# H7C417 (CRAL-TRIO domain-containing protein), Homo sapiens

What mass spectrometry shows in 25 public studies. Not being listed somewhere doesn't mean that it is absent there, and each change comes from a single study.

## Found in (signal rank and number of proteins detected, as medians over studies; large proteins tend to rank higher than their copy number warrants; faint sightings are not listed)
Caco-2 cells; rank 2300 of 5200 (1 study)
HL-60 cells; rank 2700 of 5700 (1 study)
OE33 cells; rank 2800 of 5500 (1 study)
MV4-11 cells; rank 3500 of 7400 (1 study)
hepatocytes; rank 3000 of 5200 (1 study)
CuFi-5 cells; rank 2600 of 3700 (1 study)
HCT116 cells; rank 3600 of 7200 (3 studies, 2700 to 4700)
enteroids; rank 3400 of 6300 (1 study)
ME-1 cells; rank 3300 of 5800 (1 study)
prefrontal cortex; rank 4100 of 8500 (1 study)
pancreatic islets; rank 3000 of 4700 (1 study)
thoracic aorta; rank 3600 of 6800 (1 study)
soleus muscle; rank 3500 of 5800 (1 study)
iPSC-derived dopaminergic neurons; rank 4400 of 8800 (1 study)
SK-N-BE(2) cells; rank 4200 of 7600 (1 study)
ML-2 cells; rank 3700 of 5800 (1 study)
cultured cancer cells; rank 4500 of 8300 (1 study)
A549 cells (Homo sapiens with Influenza A virus); rank 3700 of 5600 (1 study)
Kasumi-1 cells; rank 3800 of 5900 (1 study)
MM1 cells; rank 3900 of 5900 (1 study)
SD-1 cells; rank 3900 of 5700 (1 study)
SKM-1 cells; rank 4000 of 6000 (1 study)
SET-2 cells; rank 4000 of 5900 (1 study)
HepG2 cells; rank 4600 of 8000 (2 studies, 4300 to 5000)
NCI-H1568 cells; rank 4500 of 7200 (1 study)
RS4;11 cells; rank 4000 of 5800 (1 study)
Jurkat cells; rank 4700 of 7500 (1 study)
MCF7 cells; rank 5000 of 8300 (1 study)
RKO cells; rank 4700 of 7400 (1 study)
A375 cells; rank 5300 of 9000 (1 study)
Ewing sarcoma cells; rank 4800 of 7300 (1 study)
HEK293 cells; rank 5600 of 8200 (1 study)

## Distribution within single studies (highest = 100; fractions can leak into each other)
HL-60 cells 100, ME-1 cells 61, ML-2 cells 48, MM1 cells 44, down to MM6 cells 8

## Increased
human Ff-I01 iPSCs differentiated into hepatocyte-like cells in 2D culture; day 4 of differentiation vs day 0 iPSCs: 1.8-fold (n=2)
human Ff-I01 iPSCs differentiated into hepatocyte-like cells in 2D culture; day 7 of differentiation vs day 0 iPSCs: 1.6-fold (n=3)
human Ff-I01 iPSCs differentiated into hepatocyte-like cells in 2D culture; day 13 of differentiation vs day 0 iPSCs: 1.4-fold (n=3)
human Ff-I01 iPSCs differentiated into hepatocyte-like cells in 2D culture; day 17 of differentiation vs day 0 iPSCs: 2.8-fold (n=2)
human Ff-I01 iPSCs differentiated into hepatocyte-like cells in 2D culture; day 21 of differentiation vs day 0 iPSCs: 2.4-fold (n=3)

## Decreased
embryoid bodies differentiated from human HS980 embryonic stem cells vs human HS980 embryonic stem cells; embryoid body differentiation vs undifferentiated stem cells: 1.7-fold (n=3)
human SH-SY5Y neuroblastoma cells; differentiated vs undifferentiated, wild type: 1.8-fold (n=3)

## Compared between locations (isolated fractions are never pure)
Homo sapiens; hepatic stellate cells vs hepatocytes: 7.8-fold lower (n=3)